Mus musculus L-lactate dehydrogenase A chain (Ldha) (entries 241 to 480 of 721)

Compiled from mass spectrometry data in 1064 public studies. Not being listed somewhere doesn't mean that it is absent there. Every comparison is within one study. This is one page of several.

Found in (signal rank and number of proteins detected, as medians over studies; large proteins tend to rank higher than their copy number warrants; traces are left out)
* brain endothelial cells | rank 99 of 3100 (7 studies, 25 to 290)
* hypothalamus | rank 110 of 3600 (8 studies, middle half 68 to 170)
* bone marrow stromal cells | rank 51 of 800 (1 study)
* cortex | rank 91 of 2500 (5 studies, 66 to 370)
* reprogrammed hepatocytes | rank 110 of 3800 (1 study)
* right ventricle | rank 130 of 4800 (4 studies, 91 to 210)
* nucleus accumbens | rank 76 of 1700 (4 studies, 68 to 150)
* heart infarct border zone | rank 100 of 2900 (1 study)
* hepatoma cells | rank 170 of 8600 (1 study)
* muscle-tendon junction | rank 110 of 3400 (1 study)
* cortical GFP-negative cells | rank 120 of 3900 (2 studies, 93 to 150)
* heart left ventricle | rank 100 of 2500 (8 studies, middle half 96 to 150)
* Hoxb8-derived neutrophils | rank 120 of 3900 (1 study)
* colon enterocytes | rank 77 of 1500 (1 study)
* glomerular endothelial cells | rank 130 of 4000 (1 study)
* circle of Willis | rank 130 of 4000 (1 study)
* cortical projection neurons | rank 76 of 1400 (1 study)
* muscle satellite cells | rank 100 of 2700 (1 study)
* kidney cortex | rank 86 of 1800 (1 study)
* lens fiber cells | rank 98 of 2300 (1 study)
* hepatocellular carcinoma tumor | rank 68 of 1100 (1 study)
* dentate gyrus granule cell layer | rank 130 of 3700 (1 study)
* motor cortex | rank 96 of 2100 (1 study)
* glomerulus | rank 140 of 4200 (5 studies, 68 to 1200)
* alveolar type 2 cells | rank 130 of 3700 (1 study)
* round spermatids | rank 170 of 6100 (2 studies, 160 to 190)
* spinal cord stem cell cultures | rank 160 of 4900 (1 study)
* thalamus | rank 160 of 5200 (2 studies, 140 to 180)
* mIMCD-3 cells | rank 160 of 5100 (2 studies, 130 to 200)
* heart | rank 130 of 3300 (40 studies, middle half 95 to 170)
* activated CD4+ T cells | rank 160 of 4600 (2 studies)
* forebrain | rank 160 of 4700 (2 studies, 130 to 200)
* dorsal root ganglion | rank 210 of 7900 (3 studies, 82 to 260)
* aortic arch | rank 100 of 1700 (3 studies, 64 to 260)
* colon epithelial cells | rank 170 of 4700 (5 studies, 44 to 270)
* astrocytes | rank 200 of 6800 (2 studies, 44 to 360)
* bone marrow inflammatory monocytes | rank 200 of 6700 (1 study)
* sublingual gland | rank 160 of 3900 (1 study)
* CLU177 cells | rank 160 of 4100 (1 study)
* podocytes | rank 190 of 5500 (2 studies, 110 to 260)
* ventral tegmental area | rank 140 of 3200 (1 study)
* brain interstitial fluid | rank 58 of 510 (1 study)
* cornea (Mus musculus with Homo sapiens) | rank 74 of 830 (1 study)
* colon tuft cells | rank 74 of 830 (1 study)
* cortical neurons | rank 180 of 4900 (9 studies, middle half 54 to 260)
* cardiomyocytes | rank 100 of 1600 (4 studies, 34 to 210)
* synovial fluid | rank 120 of 2000 (1 study)
* inhibitory forebrain neurons | rank 160 of 3800 (1 study)
* submandibular gland | rank 160 of 3900 (1 study)
* humerus | rank 42 of 240 (1 study)
* ear dermis | rank 120 of 2000 (1 study)
* cerebellum | rank 160 of 3500 (12 studies, middle half 130 to 210)
* type II pneumocytes | rank 110 of 1600 (1 study)
* testis | rank 200 of 5200 (9 studies, middle half 180 to 260)
* colon absorptive progenitor cells | rank 110 of 1600 (1 study)
* intestinal dendritic cells | rank 67 of 580 (1 study)
* femur | rank 170 of 3700 (2 studies, 120 to 230)
* dentate gyrus | rank 180 of 3800 (2 studies, 170 to 180)
* tear fluid | rank 100 of 1300 (2 studies, 67 to 140)
* tendon | rank 160 of 3000 (2 studies, 54 to 260)
* Paneth cells | rank 200 of 4600 (1 study)
* aorta | rank 160 of 2800 (6 studies, 79 to 240)
* Paneth cells (Mus musculus with Salmonella enterica) | rank 210 of 4600 (1 study)
* hepatocytes | rank 190 of 3600 (6 studies, 25 to 350)
* cardiac endothelial cells | rank 140 of 2100 (1 study)
* oocytes and preimplantation embryos | rank 160 of 2600 (1 study)
* brainstem | rank 230 of 5000 (2 studies, 140 to 320)
* amniotic fluid | rank 76 of 530 (1 study)
* reticulocytes | rank 150 of 2000 (1 study)
* colon crypt stem cells | rank 130 of 1600 (1 study)
* carotid artery | rank 58 of 300 (1 study)
* periodontal ligament | rank 75 of 500 (1 study)
* thoracic aorta | rank 230 of 4400 (2 studies, 73 to 380)
* colon secretory progenitor cells | rank 120 of 1100 (1 study)
* MC3T3 cells | rank 77 of 480 (1 study)
* KP-1 cells | rank 220 of 3600 (1 study)
* urinary catheter (Mus musculus with Enterococcus faecalis) | rank 42 of 140 (1 study)
* caudate putamen | rank 140 of 1500 (1 study)
* pancreas | rank 260 of 4800 (4 studies, 140 to 610)
* ascites | rank 140 of 1500 (2 studies, 110 to 170)
* sperm | rank 240 of 4200 (3 studies, 240 to 400)
* skeletal muscle fibers | rank 150 of 1700 (2 studies, 120 to 180)
* back skin dermis | rank 170 of 1900 (1 study)
* frontal cortex | rank 250 of 4200 (3 studies, 130 to 320)
* hippocampal graft (Homo sapiens with Mus musculus) | rank 340 of 7600 (1 study)
* LSK hematopoietic stem and progenitor cells | rank 150 of 1500 (1 study)
* MIN6 cells | rank 300 of 5600 (2 studies, 80 to 520)
* ventral mesencephalon | rank 150 of 1500 (1 study)
* feces (Mus musculus with microbial community) | rank 53 of 170 (1 study)
* spinal cord | rank 230 of 3300 (6 studies, 34 to 330)
* suprachiasmatic nucleus | rank 160 of 1500 (1 study)
* blood plasma (Mus musculus with Candida albicans) | rank 88 of 450 (1 study)
* myeloid-derived suppressor cells | rank 78 of 340 (1 study)
* feces | rank 100 of 560 (2 studies, 96 to 110)
* small mesenteric artery | rank 140 of 1100 (1 study)
* dendritic cells | rank 100 of 560 (1 study)
* trachea | rank 160 of 1300 (1 study)
* medial forebrain bundle | rank 170 of 1500 (1 study)
* bone marrow myeloid cells | rank 76 of 300 (1 study)
* skeletal muscle endothelial cells | rank 130 of 810 (1 study)
* pancreatic ductal adenocarcinoma xenograft (Homo sapiens with Mus musculus) | rank 240 of 2800 (1 study)
* gastric epithelial cells | rank 300 of 4400 (1 study)
* olfactory bulb | rank 280 of 3600 (3 studies, 68 to 300)
* aortic root | rank 230 of 2400 (1 study)
* dorsal root ganglion macrophages | rank 200 of 1900 (1 study)
* superior mesenteric artery | rank 230 of 2400 (1 study)
* bronchoalveolar lavage fluid | rank 87 of 320 (5 studies, 48 to 100)
* feces (microbial community with Mus musculus) | rank 120 of 530 (2 studies, 67 to 160)
* blastocyst | rank 360 of 4400 (3 studies, 75 to 680)
* cortical cultures | rank 280 of 2700 (2 studies, 94 to 470)
* cecal submucosal edema | rank 250 of 2100 (1 study)
* cortical neurons (Mus musculus with West Nile virus) | rank 400 of 4800 (1 study)
* mesangial cells | rank 340 of 3500 (1 study)
* seminal vesicle | rank 140 of 560 (1 study)
* mammary xenograft tumor (Homo sapiens with Mus musculus) | rank 520 of 8100 (1 study)
* J774A.1 macrophages | rank 58 of 98 (1 study)
* heart endothelial cells | rank 170 of 820 (1 study)
* middle cerebral artery | rank 200 of 1100 (1 study)
* hematopoietic stem cells | rank 240 of 1500 (3 studies, 120 to 860)
* lacrimal gland | rank 250 of 1500 (1 study)
* colon epithelium (Mus musculus with Citrobacter rodentium) | rank 530 of 6300 (1 study)
* efferent mesenteric lymph | rank 140 of 350 (1 study)
* lung endothelial cells | rank 220 of 900 (1 study)
* seminal vesicle fluid | rank 170 of 530 (2 studies, 86 to 250)
* cecal contents (microbial community with Mus musculus) | rank 320 of 1800 (1 study)
* peritoneal fluid | rank 97 of 160 (1 study)
* somatosensory cortex | rank 120 of 250 (1 study)
* cerebral microvessels | rank 380 of 2300 (1 study)
* spermatogonia | rank 620 of 5900 (2 studies, 600 to 640)
* urine | rank 200 of 610 (5 studies, 140 to 410)
* cerebrospinal fluid | rank 250 of 900 (8 studies, middle half 180 to 300)
* blood serum | rank 250 of 840 (3 studies, 240 to 410)
* Purkinje cells | rank 440 of 2600 (1 study)
* liver-recruited macrophages | rank 630 of 4600 (1 study)
* renal proximal tubule cells | rank 420 of 2000 (1 study)
* 4-cell embryo | rank 560 of 3600 (2 studies, 36 to 1100)
* morula | rank 620 of 4300 (2 studies, 34 to 1200)
* blood plasma | rank 240 of 630 (14 studies, middle half 190 to 290)
* intestinal villus | rank 320 of 1000 (1 study)
* Renca cells | rank 330 of 920 (1 study)
* pancreatic islets | rank 850 of 5900 (5 studies, 390 to 1900)
* intestinal crypts | rank 780 of 3800 (2 studies, 560 to 990)
* oocytes | rank 870 of 2800 (4 studies, 460 to 1900)
* intestinal crypt (Paneth cell-enriched) | rank 630 of 1000 (1 study)
* intestinal smooth muscle | rank 650 of 960 (1 study)
* 2-cell embryo | rank 1100 of 2200 (1 study)
* mini-oocytes | rank 2100 of 6000 (1 study)
* 1-cell embryo | rank 1400 of 2500 (1 study)
* full-grown oocytes | rank 1800 of 3200 (2 studies, 1500 to 2100)
* spermatocytes | rank 2800 of 7000 (1 study)
* bloodstream-form parasites (Trypanosoma brucei brucei with Mus musculus) | rank 3300 of 5300 (1 study)

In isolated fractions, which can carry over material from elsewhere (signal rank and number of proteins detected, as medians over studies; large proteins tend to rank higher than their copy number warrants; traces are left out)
* skeletal muscle, soluble fraction | rank 2 of 3100 (1 study)
* cortical neuron soma, soma | rank 8 of 5800 (1 study)
* retina outer nuclear layer, outer nuclear layer | rank 6 of 3200 (1 study)
* C2C12 cells, cytoplasm | rank 11 of 6900 (1 study)
* small intestinal epithelial cells, cytosol | rank 10 of 4900 (1 study)
* retina photoreceptor segments, photoreceptor segments | rank 8 of 3000 (1 study)
* cortical neuron neurites, neurites | rank 10 of 4500 (1 study)
* mesothelial cells, cytosol | rank 12 of 4200 (1 study)
* gonadal white adipocytes, culture medium | rank 16 of 6900 (1 study)
* bone marrow, cytoplasm | rank 18 of 7300 (1 study)
* RAW264.7 cells, culture medium | rank 6 of 680 (1 study)
* bone marrow-derived macrophages, culture medium | rank 8 of 1200 (1 study)
* skeletal muscle, cytosol | rank 9 of 1500 (1 study)
* cytotoxic T cells, culture medium | rank 8 of 1000 (1 study)
* cortical neurons, axons | rank 9 of 1100 (1 study)
* cancer-associated fibroblasts, culture medium | rank 17 of 3400 (1 study)
* E0771 LM2 cells, plasma membrane | rank 18 of 3300 (1 study)
* embryonic fibroblasts, culture medium | rank 15 of 2300 (2 studies, 13 to 17)
* primary myoblasts, cytoplasm | rank 20 of 3800 (1 study)
* mast cells, secretome | rank 6 of 340 (1 study)
* bone marrow c-Kit+ cells, culture medium | rank 11 of 1000 (1 study)
* gastrocnemius muscle, soluble fraction | rank 23 of 4300 (1 study)
* embryonic fibroblasts, cytoplasm | rank 16 of 2000 (1 study)
* embryonic stem cells, cytosol | rank 22 of 3300 (1 study)
* mast cell intracellular traps, secretome | rank 9 of 440 (1 study)
* hepatic stellate cells, cytosol | rank 24 of 3100 (1 study)
* brain microvessels, microvascular fragments | rank 43 of 9100 (1 study)
* Tm1 cells, culture medium | rank 16 of 940 (1 study)
* cerebellar neurons, axons | rank 19 of 1100 (1 study)
* pancreatic cancer cells, culture medium | rank 30 of 2800 (1 study)
* cerebral cortex, cytosol | rank 56 of 8200 (1 study)
* 9091 pancreatic cancer cells, culture medium | rank 34 of 2700 (1 study)
* hepatocytes, culture medium | rank 24 of 1400 (1 study)
* stem cells, chromatin | rank 43 of 4300 (1 study)
* hippocampus, cytosol | rank 58 of 7800 (1 study)
* MH-S cells, extracellular vesicles | rank 44 of 4300 (1 study)
* bone marrow neutrophils, neutrophil extracellular traps | rank 48 of 4600 (1 study)
* astrocytes, culture medium | rank 44 of 3400 (1 study)
* liver, membranes | rank 45 of 3500 (1 study)
* liver, cytoplasm | rank 64 of 6600 (1 study)
* Neuro-2a cells, soluble fraction | rank 28 of 1300 (1 study)
* SCLC cells, extracellular vesicles | rank 39 of 2300 (1 study)
* T-cell blasts, T-cell immunological synaptosomes | rank 47 of 3300 (1 study)
* brain endothelial cells, culture medium | rank 37 of 2000 (1 study)
* induced regulatory T cells, cell surface | rank 40 of 2400 (1 study)
* bone marrow neutrophils, neutrophil extracellular traps (Mus musculus with SFTS virus) | rank 55 of 4200 (1 study)
* dermal fibroblasts, culture medium | rank 30 of 1200 (2 studies, 15 to 46)
* HCA1 hepatocellular carcinoma cells, extracellular vesicles | rank 22 of 560 (1 study)
* cortical neurons, membranes | rank 42 of 1900 (1 study)
* Melan-a cells, culture medium | rank 28 of 850 (1 study)
* Renca cells, extracellular vesicles | rank 28 of 840 (1 study)
* 8661 pancreatic cancer cells, culture medium | rank 50 of 2600 (1 study)
* MC38 cells, culture medium | rank 42 of 1800 (1 study)
* cortical cultures, culture medium (Mus musculus with Human alphaherpesvirus 1) | rank 51 of 2600 (1 study)
* 3T3-J2 fibroblasts, culture medium | rank 34 of 1100 (1 study)
* cortical cultures, culture medium | rank 52 of 2500 (1 study)
* striatum, synaptosomes | rank 95 of 7800 (1 study)
* retina, membranes | rank 62 of 2600 (2 studies, 20 to 100)
* spleen macrophages, culture medium | rank 21 of 280 (1 study)
* bone marrow-derived macrophages, extracellular vesicles | rank 37 of 830 (1 study)
* cytotoxic T cells, extracellular vesicles | rank 44 of 1100 (2 studies, 20 to 67)
* bronchoalveolar lavage fluid, extracellular vesicles | rank 20 of 220 (1 study)
* dental epithelium, cytoplasm | rank 39 of 790 (1 study)
* fibroblasts, culture medium | rank 61 of 1900 (2 studies, 20 to 100)
* embryonic fibroblasts, membranes | rank 90 of 3700 (1 study)
* 4T1 cells, big extracellular vesicles | rank 37 of 620 (1 study)
* hippocampus, soluble fraction | rank 59 of 1500 (1 study)
* hippocampus, P2 membrane fraction | rank 86 of 2900 (1 study)
* cultured cancer cell lines, extracellular vesicles | rank 60 of 1400 (1 study)
* striatum synaptosomes, synaptosomes | rank 82 of 2500 (1 study)
* C2C12 myotubes, culture medium | rank 57 of 1200 (1 study)
* T cells, extracellular vesicles | rank 41 of 620 (1 study)
* pancreatic cancer cell lines, culture medium | rank 42 of 650 (1 study)
* skeletal muscle, insoluble fraction | rank 72 of 1800 (1 study)
* skeletal muscle, myofibrillar fraction | rank 57 of 1100 (1 study)
* brain, synaptic vesicles | rank 98 of 3100 (1 study)
* intestinal organoids, mitochondria | rank 91 of 2700 (1 study)
* primary hepatocytes, culture medium | rank 98 of 2900 (1 study)
* mesothelial cells, membranes | rank 140 of 6000 (1 study)
* iKras PDAC cells, OOPS organic phase | rank 97 of 2600 (1 study)
* T-cell blasts, exosomes | rank 110 of 3100 (1 study)
* pancreas, soluble fraction | rank 120 of 4000 (1 study)
* 4T1 cells, small extracellular vesicles | rank 110 of 3300 (2 studies, 38 to 190)
* brain, amyloid plaques | rank 51 of 610 (1 study)
* triceps brachii muscle, soluble fraction | rank 56 of 720 (1 study)
* hippocampus, plaque penumbra 2 | rank 44 of 440 (1 study)
* cerebral cortex, synaptosomes | rank 170 of 6400 (2 studies, 120 to 220)
* hippocampus, plaque penumbra 1 | rank 40 of 360 (1 study)
* pancreatic stellate cells, culture medium | rank 35 of 260 (1 study)